Title: Bos taurus MAGED2 (MAGE family member D2) [Q17QL4]

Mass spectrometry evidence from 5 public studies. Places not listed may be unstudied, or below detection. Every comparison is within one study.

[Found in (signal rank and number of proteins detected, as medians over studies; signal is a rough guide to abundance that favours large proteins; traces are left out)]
  testis	rank 740 of 4400 (1 study)
  granulosa cells	rank 1100 of 4100 (1 study)
  MDBK cells	rank 1100 of 3100 (1 study)
  MDBK cells (Bos taurus with Caprine alphaherpesvirus 1)	rank 1200 of 3100 (1 study)
  myoblasts	rank 1500 of 4800 (1 study)
  arcuate nucleus	rank 1900 of 4300 (1 study)

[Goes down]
  conventional differentiation medium vs undifferentiated myoblasts in myoblast medium, in primary bovine myoblast lines derived from skeletal muscle and expanded in culture: 2.1x (n=2)